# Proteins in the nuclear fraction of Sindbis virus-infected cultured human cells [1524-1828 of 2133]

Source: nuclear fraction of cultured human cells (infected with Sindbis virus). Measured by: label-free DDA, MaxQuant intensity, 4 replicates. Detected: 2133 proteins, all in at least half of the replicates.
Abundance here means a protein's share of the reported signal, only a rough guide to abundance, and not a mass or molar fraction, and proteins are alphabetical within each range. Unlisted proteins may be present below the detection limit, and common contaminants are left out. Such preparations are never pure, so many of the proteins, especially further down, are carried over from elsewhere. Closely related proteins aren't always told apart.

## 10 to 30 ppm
  BH3-interacting domain death agonist (BID) — usual location: cytoplasm and mitochondrion
  Protein BUD31 homolog (BUD31) — usual location: nucleus
  UPF0488 protein C8orf33 (C8orf33)
  Chitinase domain-containing protein 1 (CHID1) — usual location: secreted and lysosome
  Protein CMSS1 (CMSS1)
  COP9 signalosome complex subunit 7b (COPS7B) — usual location: cytoplasm and nucleus
  Rootletin (CROCC) — usual location: cytoplasm and cytoskeleton
  Casein kinase I isoform gamma-1 (CSNK1G1/CSNK1G3/CSNK1G2) — usual location: cytoplasm
  Cathepsin D (CTSD) — usual location: lysosome and melanosome
  Cytochrome c (CYCS) — usual location: mitochondrion
  N(G),N(G)-dimethylarginine dimethylaminohydrolase 1 (DDAH1)
  ATP-dependent RNA helicase DHX29 (DHX29) — usual location: cytoplasm
  DNA (cytosine-5)-methyltransferase 3A (DNMT3A) — usual location: nucleus and chromosome
  Dolichol-phosphate mannosyltransferase subunit 1 (DPM1) — usual location: endoplasmic reticulum
  Dr1-associated corepressor (DRAP1) — usual location: nucleus
  FAS-associated factor 1 (FAF1) — usual location: nucleus
  Protein FAM50A (FAM50A) — usual location: nucleus
  Peptidyl-prolyl cis-trans isomerase FKBP8 (FKBP8) — usual location: mitochondrion
  Forkhead box protein C1 (FOXC1) — usual location: nucleus
  40S small subunit processome assembly factor 1 (FSAF1) — usual location: chromosome and nucleus
  Gem-associated protein 7 (GEMIN7) — usual location: nucleus and nucleoplasm
  Glypican-4 (GPC4) — usual location: cell membrane and secreted
  Lysine-specific demethylase 2B (KDM2B) — usual location: nucleus and nucleolus
  Malonyl-CoA-acyl carrier protein transacylase, mitochondrial (MCAT) — usual location: mitochondrion
  Malignant T-cell-amplified sequence 1 (MCTS1) — usual location: cytoplasm
  E3 ubiquitin-protein ligase makorin-2 (MKRN2) — usual location: cytoplasm and nucleus
  Mannosyl-oligosaccharide glucosidase (MOGS) — usual location: endoplasmic reticulum
  MRG/MORF4L-binding protein (MRGBP) — usual location: nucleus
  Large ribosomal subunit protein uL15m (MRPL15) — usual location: mitochondrion
  Small ribosomal subunit protein mS34 (MRPS34) — usual location: mitochondrion
  Nucleosome assembly protein 1-like 4 (NAP1L4) — usual location: nucleus and cytoplasm
  NADH-ubiquinone oxidoreductase 75 kDa subunit, mitochondrial (NDUFS1) — usual location: mitochondrion
  NADH dehydrogenase [ubiquinone] iron-sulfur protein 3, mitochondrial (NDUFS3) — usual location: mitochondrion
  RNA-binding protein NOB1 (NOB1) — usual location: nucleus
  Nuclear protein localization protein 4 homolog (NPLOC4) — usual location: cytoplasm and cytosol
  Nurim (NRM) — usual location: nucleus
  Tudor-interacting repair regulator protein (NUDT16L1) — usual location: nucleus
  OCIA domain-containing protein 1 (OCIAD1) — usual location: endosome
  Paralemmin-1 (PALM) — usual location: cell membrane and cell projection
  PAX-interacting protein 1 (PAXIP1) — usual location: nucleus and chromosome
  Mitochondrial-processing peptidase subunit beta (PMPCB) — usual location: mitochondrion
  DNA-directed RNA polymerase, mitochondrial (POLRMT) — usual location: mitochondrion
  RING-type E3 ubiquitin-protein ligase PPIL2 (PPIL2) — usual location: nucleus
  Proline-rich protein PRCC (PRCC) — usual location: nucleus
  cAMP-dependent protein kinase catalytic subunit alpha (PRKACA) — usual location: cytoplasm and cell membrane
  cAMP-dependent protein kinase type II-beta regulatory subunit (PRKAR2B) — usual location: cytoplasm and cell membrane
  Small ribosomal subunit protein mS39 (PTCD3) — usual location: mitochondrion
  RAD51-associated protein 1 (RAD51AP1) — usual location: chromosome and nucleus
  E3 ubiquitin-protein ligase RBX1 (RBX1) — usual location: cytoplasm and nucleus
  Ras-responsive element-binding protein 1 (RREB1) — usual location: nucleus
  RING1 and YY1-binding protein (RYBP) — usual location: nucleus and cytoplasm
  Protein transport protein Sec16A (SEC16A) — usual location: endoplasmic reticulum and Golgi
  Protein transport protein Sec61 subunit alpha isoform 1 (SEC61A1) — usual location: endoplasmic reticulum
  Tricarboxylate transport protein, mitochondrial (SLC25A1) — usual location: mitochondrion
  Sodium-coupled neutral amino acid symporter 2 (SLC38A2) — usual location: cell membrane
  Serum response factor-binding protein 1 (SRFBP1) — usual location: cytoplasm and perinuclear region
  Translocon-associated protein subunit alpha (SSR1) — usual location: endoplasmic reticulum
  Histone-lysine N-methyltransferase SUV39H2 (SUV39H2) — usual location: nucleus and chromosome
  Threonine--tRNA ligase, mitochondrial (TARS2) — usual location: mitochondrion
  Transcription elongation factor A protein 1 (TCEA1) — usual location: nucleus
  Transmembrane protease serine 9 (TMPRSS9) — usual location: cell membrane
  E3 ubiquitin/ISG15 ligase TRIM25 (TRIM25) — usual location: cytoplasm and stress granule
  Zinc finger protein RFP (TRIM27) — usual location: nucleus and cytoplasm
  Transcription termination factor 1 (TTF1) — usual location: nucleus and nucleolus
  Ubiquitin carboxyl-terminal hydrolase isozyme L5 (UCHL5) — usual location: cytoplasm and nucleus
  WD repeat-containing protein 55 (WDR55) — usual location: nucleus and nucleolus
  Zinc finger protein 143 (ZNF143) — usual location: nucleus
  Zinc finger protein 768 (ZNF768) — usual location: nucleus and chromosome

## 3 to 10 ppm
  3-ketoacyl-CoA thiolase, peroxisomal (ACAA1) — usual location: peroxisome
  AF4/FMR2 family member 4 (AFF4) — usual location: nucleus and chromosome
  Mitochondrial inner membrane m-AAA protease component AFG3L2 (AFG3L2) — usual location: mitochondrion
  Acylglycerol kinase, mitochondrial (AGK) — usual location: mitochondrion
  Protein argonaute-2 (AGO2) — usual location: cytoplasm and p-body
  AH receptor-interacting protein (AIP) — usual location: cytoplasm
  A-kinase anchor protein 17A (AKAP17A) — usual location: nucleus
  Aldehyde dehydrogenase family 3 member A2 (ALDH3A2) — usual location: microsome membrane and endoplasmic reticulum
  Ankyrin-3 (ANK3) — usual location: cytoplasm and cytoskeleton
  Annexin A4 (ANXA4) — usual location: zymogen granule membrane
  AP-2 complex subunit alpha-2 (AP2A2) — usual location: cell membrane and membrane
  AP-2 complex subunit mu (AP2M1) — usual location: cell membrane and membrane
  AP-2 complex subunit sigma (AP2S1) — usual location: cell membrane and membrane
  AP-3 complex subunit mu-1 (AP3M1) — usual location: Golgi and cytoplasmic vesicle membrane
  ADP-ribosylation factor 6 (ARF6) — usual location: cytoplasm and cytosol
  AT-rich interactive domain-containing protein 4B (ARID4B) — usual location: nucleus and cytoplasm
  Activating signal cointegrator 1 complex subunit 1 (ASCC1) — usual location: nucleus
  Aspartyl/asparaginyl beta-hydroxylase (ASPH) — usual location: endoplasmic reticulum and sarcoplasmic reticulum membrane
  ATPase family AAA domain-containing protein 5 (ATAD5) — usual location: nucleus
  Atlastin-2 (ATL2) — usual location: endoplasmic reticulum
  ATP synthase F(0) complex subunit k, mitochondrial (ATP5MK) — usual location: mitochondrion
  V-type proton ATPase subunit S1 (ATP6AP1) — usual location: endoplasmic reticulum and cytoplasmic vesicle
  V-type proton ATPase subunit C 1 (ATP6V1C1) — usual location: cytoplasmic vesicle and secretory vesicle
  Bcl-2 homologous antagonist/killer (BAK1) — usual location: mitochondrion
  Branched-chain alpha-ketoacid dehydrogenase kinase (BCKDK) — usual location: mitochondrion
  B-cell CLL/lymphoma 7 protein family member C (BCL7C)
  Dual E2 ubiquitin-conjugating enzyme/E3 ubiquitin-protein ligase BIRC6 (BIRC6) — usual location: Golgi and endosome
  Ashwin (C2orf49) — usual location: nucleus
  Carbonic anhydrase-related protein (CA8)
  Voltage-dependent calcium channel subunit alpha-2/delta-1 (CACNA2D1) — usual location: membrane and cell membrane
  Cysteine--tRNA ligase, cytoplasmic (CARS1) — usual location: cytoplasm
  Coiled-coil and C2 domain-containing protein 1A (CC2D1A) — usual location: cytoplasm and nucleus
  G2/mitotic-specific cyclin-B1 (CCNB1) — usual location: cytoplasm and nucleus
  Anaphase-promoting complex subunit CDC26 (CDC26) — usual location: nucleus
  Serine/threonine-protein kinase MRCK alpha (CDC42BPA) — usual location: cytoplasm and cell projection
  Cell division cycle-associated protein 2 (CDCA2) — usual location: nucleus
  CDK5 regulatory subunit-associated protein 3 (CDK5RAP3) — usual location: endoplasmic reticulum and cytoplasm
  Cyclin-dependent kinase 7 (CDK7) — usual location: nucleus and cytoplasm
  CDKN2A-interacting protein (CDKN2AIP) — usual location: nucleus and nucleoplasm
  CUGBP Elav-like family member 2 (CELF2) — usual location: nucleus and cytoplasm
  CAP-Gly domain-containing linker protein 1 (CLIP1) — usual location: cytoplasm and cytoskeleton
  CCR4-NOT transcription complex subunit 3 (CNOT3) — usual location: cytoplasm and nucleus
  CCR4-NOT transcription complex subunit 9 (CNOT9) — usual location: nucleus and cytoplasm
  COP9 signalosome complex subunit 7a (COPS7A) — usual location: cytoplasm and nucleus
  Cytochrome c oxidase subunit 6C (COX6C) — usual location: mitochondrion
  Probable serine carboxypeptidase CPVL (CPVL)
  Crk-like protein (CRKL)
  Cysteine and glycine-rich protein 2 (CSRP2) — usual location: nucleus
  Cleavage stimulation factor subunit 2 tau variant (CSTF2T) — usual location: nucleus
  Pre-mRNA-splicing factor CWC22 homolog (CWC22) — usual location: nucleus
  Cytochrome c1, heme protein, mitochondrial (CYC1) — usual location: mitochondrion
  CXXC motif containing zinc binding protein (CZIB)
  Small ribosomal subunit protein mS29 (DAP3) — usual location: mitochondrion
  DDB1- and CUL4-associated factor 7 (DCAF7) — usual location: cytoplasm and nucleus
  DDRGK domain-containing protein 1 (DDRGK1) — usual location: endoplasmic reticulum
  ATP-dependent DNA helicase DDX31 (DDX31) — usual location: nucleus and nucleolus
  Probable ATP-dependent RNA helicase DDX49 (DDX49) — usual location: nucleus and nucleolus
  Probable ATP-dependent RNA helicase DHX35 (DHX35)
  Putative ATP-dependent RNA helicase DHX57 (DHX57)
  Diablo IAP-binding mitochondrial protein (DIABLO) — usual location: mitochondrion and cytoplasm
  Endoribonuclease Dicer (DICER1) — usual location: cytoplasm and perinuclear region
  Homeobox protein DLX-2 (DLX2/DLX6/DLX1/…) — usual location: nucleus
  DnaJ homolog subfamily B member 1 (DNAJB1) — usual location: cytoplasm and nucleus
  DnaJ homolog subfamily C member 21 (DNAJC21) — usual location: cytoplasm and nucleus
  Protein Dr1 (DR1) — usual location: nucleus
  Desmocollin-2 (DSC2) — usual location: cell membrane and cell junction
  D-aminoacyl-tRNA deacylase 1 (DTD1) — usual location: nucleus and cytoplasm
  Enhancer of mRNA-decapping protein 3 (EDC3) — usual location: cytoplasm and p-body
  Eukaryotic translation initiation factor 2D (EIF2D) — usual location: cytoplasm
  ER membrane protein complex subunit 1 (EMC1) — usual location: endoplasmic reticulum
  ER membrane protein complex subunit 2 (EMC2) — usual location: endoplasmic reticulum
  General transcription and DNA repair factor IIH helicase/translocase subunit XPB (ERCC3) — usual location: nucleus
  3'-5' exoribonuclease 1 (ERI1) — usual location: cytoplasm and nucleus
  Erlin-1 (ERLIN1) — usual location: endoplasmic reticulum
  Endoplasmic reticulum resident protein 44 (ERP44) — usual location: endoplasmic reticulum
  Exocyst complex component 4 (EXOC4) — usual location: midbody and midbody ring
  Soluble lamin-associated protein of 75 kDa (FAM169A) — usual location: nucleus
  Protein flightless-1 homolog (FLII) — usual location: nucleus and cytoplasm
  Forkhead box protein K1 (FOXK1) — usual location: nucleus and cytoplasm
  Forkhead box protein K2 (FOXK2) — usual location: nucleus and cytoplasm
  Tyrosine-protein kinase Fyn (FYN) — usual location: cytoplasm and nucleus
  Polypeptide N-acetylgalactosaminyltransferase 2 (GALNT2) — usual location: Golgi and secreted
  Gem-associated protein 8 (GEMIN8) — usual location: nucleus and gem
  GRB10-interacting GYF protein 2 (GIGYF2)
  PDZ domain-containing protein GIPC1 (GIPC1) — usual location: cytoplasm and membrane
  Golgi-associated PDZ and coiled-coil motif-containing protein (GOPC) — usual location: cytoplasm and Golgi
  General transcription factor IIF subunit 2 (GTF2F2) — usual location: nucleus
  HCLS1-associated protein X-1 (HAX1) — usual location: mitochondrion and endoplasmic reticulum
  E3 ISG15--protein ligase HERC5 (HERC5) — usual location: cytoplasm and perinuclear region
  Signal peptide peptidase (HM13) — usual location: endoplasmic reticulum and membrane
  Homeobox protein Hox-A13 (HOXA13) — usual location: nucleus
  Putative heat shock protein HSP 90-beta 4 (HSP90AB4P) — usual location: cytoplasm
  Heat shock 70 kDa protein 14 (HSPA14) — usual location: cytoplasm and cytosol
  Hsp70-binding protein 1 (HSPBP1)
  Importin-9 (IPO9) — usual location: cytoplasm and nucleus
  Inosine triphosphate pyrophosphatase (ITPA) — usual location: cytoplasm
  Transcription factor Jun (JUN) — usual location: nucleus
  Histone acetyltransferase KAT6A (KAT6A) — usual location: nucleus and nucleolus
  Kinase D-interacting substrate of 220 kDa (KIDINS220) — usual location: membrane and late endosome
  Kinesin-like protein KIF14 (KIF14) — usual location: nucleus and cytoplasm
  Kinesin-like protein KIF20B (KIF20B) — usual location: nucleus and cytoplasm
  Histone-lysine N-methyltransferase 2B (KMT2B) — usual location: nucleus
  Kynurenine--oxoglutarate transaminase 3 (KYAT3)
  Lethal(3)malignant brain tumor-like protein 3 (L3MBTL3) — usual location: nucleus
  LEM domain-containing protein 2 (LEMD2) — usual location: nucleus and cytoplasm
  Inner nuclear membrane protein Man1 (LEMD3) — usual location: nucleus
  Galectin-3 (LGALS3) — usual location: cytoplasm and nucleus
  Lethal(2) giant larvae protein homolog 1 (LLGL1) — usual location: early endosome membrane and Golgi
  Leucine-rich repeat-containing protein 1 (LRRC1) — usual location: cytoplasm and membrane
  Lipolysis-stimulated lipoprotein receptor (LSR) — usual location: cell membrane and cell junction
  Protein LTV1 homolog (LTV1) — usual location: cytoplasm
  Mesencephalic astrocyte-derived neurotrophic factor (MANF) — usual location: secreted and endoplasmic reticulum
  Methyl-CpG-binding domain protein 1 (MBD1) — usual location: nucleus and chromosome
  Mapk-regulated corepressor-interacting protein 1 (MCRIP1) — usual location: nucleus and cytoplasm
  Mediator of RNA polymerase II transcription subunit 16 (MED16) — usual location: nucleus
  MAX gene-associated protein (MGA) — usual location: nucleus
  Calcium uptake protein 1, mitochondrial (MICU1) — usual location: mitochondrion
  CDK-activating kinase assembly factor MAT1 (MNAT1) — usual location: nucleus
  Methylthioribose-1-phosphate isomerase (MRI1) — usual location: nucleus and cytoplasm
  Large ribosomal subunit protein bL19m (MRPL19) — usual location: mitochondrion
  Large ribosomal subunit protein mL37 (MRPL37) — usual location: mitochondrion
  Large ribosomal subunit protein mL45 (MRPL45) — usual location: mitochondrion
  Large ribosomal subunit protein mL46 (MRPL46) — usual location: mitochondrion
  Large ribosomal subunit protein mL48 (MRPL48) — usual location: mitochondrion
  Large ribosomal subunit protein mL49 (MRPL49) — usual location: mitochondrion
  Small ribosomal subunit protein bS16m (MRPS16) — usual location: mitochondrion
  Small ribosomal subunit protein mS40 (MRPS18B) — usual location: mitochondrion
  Small ribosomal subunit protein uS2m (MRPS2) — usual location: mitochondrion
  Small ribosomal subunit protein mS26 (MRPS26) — usual location: mitochondrion
  Small ribosomal subunit protein uS7m (MRPS7) — usual location: mitochondrion
  Small ribosomal subunit protein uS9m (MRPS9) — usual location: mitochondrion
  Monofunctional C1-tetrahydrofolate synthase, mitochondrial (MTHFD1L) — usual location: mitochondrion
  Myosin light chain 1/3, skeletal muscle isoform (MYL1/MYL3)
  N-alpha-acetyltransferase 20 (NAA20) — usual location: cytoplasm and nucleus
  Acyl carrier protein, mitochondrial (NDUFAB1) — usual location: mitochondrion
  NADH dehydrogenase [ubiquinone] 1 beta subcomplex subunit 10 (NDUFB10) — usual location: mitochondrion
  NADH dehydrogenase [ubiquinone] 1 beta subcomplex subunit 9 (NDUFB9) — usual location: mitochondrion
  NADH dehydrogenase [ubiquinone] iron-sulfur protein 7, mitochondrial (NDUFS7) — usual location: mitochondrion
  Neudesin (NENF) — usual location: secreted and extracellular space
  Nexilin (NEXN) — usual location: cytoplasm and cytoskeleton
  NHL repeat-containing protein 2 (NHLRC2) — usual location: cytoplasm and cytosol
  Non-structural maintenance of chromosomes element 3 homolog (NSMCE3) — usual location: cytoplasm and nucleus
  Cancer-related nucleoside-triphosphatase (NTPCR)
  Oxidized purine nucleoside triphosphate hydrolase (NUDT1) — usual location: cytoplasm and cytosol
  Nuclear transport factor 2 (NUTF2) — usual location: cytoplasm and cytosol
  Opioid growth factor receptor (OGFR) — usual location: cytoplasm and nucleus
  Origin recognition complex subunit 5 (ORC5) — usual location: nucleus and chromosome
  RNA polymerase II-associated factor 1 homolog (PAF1) — usual location: nucleus
  Polyadenylate-binding protein-interacting protein 1 (PAIP1) — usual location: cytoplasm
  Poly [ADP-ribose] polymerase 2 (PARP2) — usual location: nucleus and chromosome
  PRKC apoptosis WT1 regulator protein (PAWR) — usual location: cytoplasm and nucleus
  PEST proteolytic signal-containing nuclear protein (PCNP) — usual location: nucleus
  Prenylcysteine oxidase 1-like (PCYOX1L) — usual location: secreted
  Polyhomeotic-like protein 1 (PHC1) — usual location: nucleus
  Phosphatidylinositol 4-kinase alpha (PI4KA) — usual location: cytoplasm and cell membrane
  Phosphatidylinositol 3-kinase regulatory subunit beta (PIK3R2/PIK3R1/PIK3R3)
  Phosphatidylinositol 5-phosphate 4-kinase type-2 alpha (PIP4K2A) — usual location: cell membrane and nucleus
  Phosphatidylinositol transfer protein alpha isoform (PITPNA) — usual location: cytoplasm and nucleus
  Serine/threonine-protein kinase N2 (PKN2) — usual location: cytoplasm and nucleus
  Serine/threonine-protein kinase PLK1 (PLK1) — usual location: nucleus and chromosome
  Pyridoxal phosphate homeostasis protein (PLPBP)
  Xaa-Arg dipeptidase (PM20D2)
  DNA polymerase epsilon catalytic subunit A (POLE) — usual location: nucleus
  DNA-directed RNA polymerases I, II, and III subunit RPABC5 (POLR2L) — usual location: nucleus and nucleolus
  DNA-directed RNA polymerase III subunit RPC1 (POLR3A) — usual location: nucleus and cytoplasm
  DNA-directed RNA polymerase III subunit RPC3 (POLR3C) — usual location: nucleus
  Ribonuclease P protein subunit p20 (POP7) — usual location: nucleus and nucleolus
  POU domain, class 2, transcription factor 1 (POU2F1/POU2F2/POU2F3) — usual location: nucleus
  Peptidyl-prolyl cis-trans isomerase-like 3 (PPIL3)
  Peroxiredoxin-5, mitochondrial (PRDX5) — usual location: mitochondrion and cytoplasm
  Protein kinase C iota type (PRKCI) — usual location: cytoplasm and membrane
  Phosphoribosyl pyrophosphate synthase-associated protein 2 (PRPSAP2)
  Prostaglandin E synthase 3 (PTGES3) — usual location: cytoplasm
  Tyrosine-protein phosphatase non-receptor type 9 (PTPN9) — usual location: cytoplasm
  Pseudouridylate synthase 1 homolog (PUS1) — usual location: mitochondrion and nucleus
  Rab11 family-interacting protein 1 (RAB11FIP1) — usual location: recycling endosome and cytoplasmic vesicle
  RNA-binding protein 12 (RBM12) — usual location: nucleus
  RNA-binding protein 27 (RBM27) — usual location: cytoplasm and nucleus
  RNA-binding protein 7 (RBM7) — usual location: nucleus and nucleoplasm
  RalBP1-associated Eps domain-containing protein 1 (REPS1) — usual location: membrane and clathrin-coated pit
  Reticulophagy regulator 3 (RETREG3) — usual location: endoplasmic reticulum
  Ribonuclease inhibitor (RNH1) — usual location: cytoplasm and nucleus
  RNA-binding protein RO60 (RO60) — usual location: cytoplasm
  Ribonuclease P protein subunit p25-like protein (RPP25L) — usual location: nucleus
  Ribonuclease P protein subunit p30 (RPP30) — usual location: nucleus and nucleolus
  Active regulator of SIRT1 (RPS19BP1) — usual location: nucleus and nucleolus
  Ras-related GTP-binding protein C (RRAGC/RRAGD) — usual location: cytoplasm and nucleus
  Protein S100-A13 (S100A13) — usual location: cytoplasm and secreted
  Phosphatidylinositol-3-phosphatase SAC1 (SACM1L) — usual location: endoplasmic reticulum and Golgi
  Histone deacetylase complex subunit SAP130 (SAP130) — usual location: nucleus
  Syntenin-1 (SDCBP) — usual location: cell junction and focal adhesion
  Stromal cell-derived factor 2-like protein 1 (SDF2L1) — usual location: endoplasmic reticulum
  Protein transport protein Sec61 subunit gamma (SEC61G) — usual location: endoplasmic reticulum
  Sentrin-specific protease 1 (SENP1) — usual location: nucleus and cytoplasm
  Sphingosine-1-phosphate lyase 1 (SGPL1) — usual location: endoplasmic reticulum
  SH3 domain-binding glutamic acid-rich-like protein 3 (SH3BGRL3) — usual location: cytoplasm and cytosol
  Leucine-rich repeat protein SHOC-2 (SHOC2) — usual location: cytoplasm and nucleus
  Solute carrier family 12 member 2 (SLC12A2) — usual location: basolateral cell membrane
  Pre-mRNA-splicing factor SLU7 (SLU7) — usual location: nucleus and cytoplasm
  Structural maintenance of chromosomes protein 1B (SMC1B) — usual location: nucleus and chromosome
  Smad nuclear-interacting protein 1 (SNIP1) — usual location: nucleus
  Sorbitol dehydrogenase (SORD) — usual location: mitochondrion and cell projection
  Translocon-associated protein subunit gamma (SSR3) — usual location: endoplasmic reticulum
  Striatin-4 (STRN4) — usual location: cytoplasm
  Sin3 histone deacetylase corepressor complex component SDS3 (SUDS3) — usual location: nucleus
  SURP and G-patch domain-containing protein 1 (SUGP1) — usual location: nucleus
  SUN domain-containing protein 2 (SUN2) — usual location: nucleus and endosome membrane
  Transcription elongation factor SPT4 (SUPT4H1) — usual location: nucleus
  Synaptophysin-like protein 1 (SYPL1) — usual location: cytoplasmic vesicle membrane and melanosome
  Transcription initiation factor TFIID subunit 6 (TAF6) — usual location: nucleus
  Transcription initiation factor TFIID subunit 9B (TAF9B/TAF9) — usual location: nucleus
  tRNA (guanosine(18)-2'-O)-methyltransferase TARBP1 (TARBP1)
  TBC1 domain family member 13 (TBC1D13) — usual location: membrane and cytoplasm
  Telomere length regulation protein TEL2 homolog (TELO2) — usual location: cytoplasm and membrane
  Mitochondrial import inner membrane translocase subunit Tim8 B (TIMM8B) — usual location: mitochondrion
  E3 ubiquitin-protein ligase TRIM33 (TRIM33) — usual location: nucleus
  tRNA (adenine(58)-N(1))-methyltransferase catalytic subunit TRMT61A (TRMT61A) — usual location: nucleus
  Titin (TTN) — usual location: cytoplasm and nucleus
  NEDD8-activating enzyme E1 catalytic subunit (UBA3)
  Ubiquitin-conjugating enzyme E2 D3 (UBE2D3/UBE2D2) — usual location: cell membrane and endosome membrane
  Ubiquitin recognition factor in ER-associated degradation protein 1 (UFD1) — usual location: nucleus and cytoplasm
  E3 UFM1-protein ligase 1 (UFL1) — usual location: endoplasmic reticulum and cytoplasm
  UDP-glucose 6-dehydrogenase (UGDH)
  Cytochrome b-c1 complex subunit 9 (UQCR10) — usual location: mitochondrion
  Cytochrome b-c1 complex subunit 7 (UQCRB) — usual location: mitochondrion
  Cytochrome b-c1 complex subunit Rieske, mitochondrial (UQCRFS1) — usual location: mitochondrion
  Utrophin (UTRN) — usual location: postsynaptic cell membrane and cytoplasm
  Synaptic vesicle membrane protein VAT-1 homolog (VAT1) — usual location: cytoplasm and mitochondrion
  Vacuolar protein sorting-associated protein VTA1 homolog (VTA1) — usual location: cytoplasm and endosome membrane
  WD repeat-containing protein 48 (WDR48) — usual location: nucleus and cytoplasm
  Methylosome protein WDR77 (WDR77) — usual location: nucleus and cytoplasm
  YEATS domain-containing protein 4 (YEATS4) — usual location: nucleus
  YTH domain-containing family protein 3 (YTHDF3) — usual location: cytoplasm and cytosol
  Zinc finger CCHC domain-containing protein 3 (ZCCHC3) — usual location: cytoplasm
  E3 ubiquitin-protein ligase ZNF598 (ZNF598) — usual location: cytoplasm and cytosol
  Zinc finger protein 644 (ZNF644) — usual location: nucleus
  Zinc finger protein 687 (ZNF687) — usual location: cytoplasm and nucleus